## Dctn5 – Dynactin subunit 5 in Rattus norvegicus

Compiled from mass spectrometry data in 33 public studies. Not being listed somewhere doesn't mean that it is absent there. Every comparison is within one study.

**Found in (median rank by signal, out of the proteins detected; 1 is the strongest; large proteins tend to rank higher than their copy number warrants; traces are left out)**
- cerebral cortex [no. 970 of 3900 (1 study)]
- hippocampus [no. 1800 of 5600 (5 studies, 1700 to 2600)]
- brain [no. 1900 of 5400 (2 studies, 1300 to 2500)]
- submandibular gland [no. 1900 of 4700 (1 study)]
- PC12 cells [no. 1800 of 3900 (1 study)]
- oligodendrocyte precursor cells [no. 1800 of 3400 (1 study)]
- nucleus accumbens [no. 2500 of 5900 (2 studies, 1900 to 3100)]
- spermatocytes [no. 2200 of 4300 (1 study)]
- INS-1E cells [no. 3300 of 10000 (1 study)]
- heart left ventricle [no. 2000 of 3400 (1 study)]
- spermatids [no. 2400 of 4200 (1 study)]
- testis [no. 2500 of 4400 (2 studies, 2200 to 2700)]
- heart [no. 2500 of 4500 (4 studies, 1800 to 3400)]
- right atrium [no. 3000 of 5700 (1 study)]
- Sertoli cells [no. 2700 of 4400 (1 study)]
- primitive heart tube [no. 3400 of 7100 (1 study)]
- frontal cortex [no. 3100 of 5800 (2 studies, 3000 to 3200)]
- NR8383 cells [no. 3200 of 6000 (1 study)]
- cerebellar white matter [no. 2900 of 4900 (1 study)]
- cardiomyocytes [no. 3200 of 5500 (1 study)]
- kidney tubules [no. 3300 of 5900 (1 study)]
- left atrium [no. 3300 of 5600 (1 study)]
- left ventricle [no. 3300 of 5400 (1 study)]
- medial prefrontal cortex [no. 3000 of 4500 (1 study)]
- lung [no. 3900 of 7600 (2 studies, 3400 to 4500)]
- cultured neuronal cells [no. 3700 of 6300 (1 study)]
- heart primordium [no. 4000 of 7200 (1 study)]
- bone marrow mesenchymal stromal cells [no. 4100 of 7300 (1 study)]
- right ventricle [no. 3500 of 5300 (1 study)]

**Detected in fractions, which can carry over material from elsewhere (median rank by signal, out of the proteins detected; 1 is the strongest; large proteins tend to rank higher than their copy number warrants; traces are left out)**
- INS-1E cells, cytoplasm [no. 1600 of 6800 (1 study)]

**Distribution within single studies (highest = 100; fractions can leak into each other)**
- fractions of INS-1E cells: cytoplasm 100, whole 33, nucleus 23, membranes 9

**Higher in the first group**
- 3 days of differentiation vs undifferentiated myoblasts [membrane-enriched fraction of rat L6 myoblast cell line differentiated into myotubes]: 1.7-fold (n=3)
- 7-day myotubes vs undifferentiated myoblasts [membrane-enriched fraction of rat L6 myoblast cell line differentiated into myotubes]: 2.4-fold (n=3)

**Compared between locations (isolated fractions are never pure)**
- brain vs liver [Rattus norvegicus]: quantified only in brain (n=3)
- cytoplasm vs total lysate [Rattus norvegicus INS-1E cells]: 2.2-fold higher (n=3)
- membrane fraction vs total lysate [Rattus norvegicus INS-1E cells]: 3.9-fold lower (n=3)
- testis vs kidney [Rattus norvegicus]: 2.1-fold higher (n=4)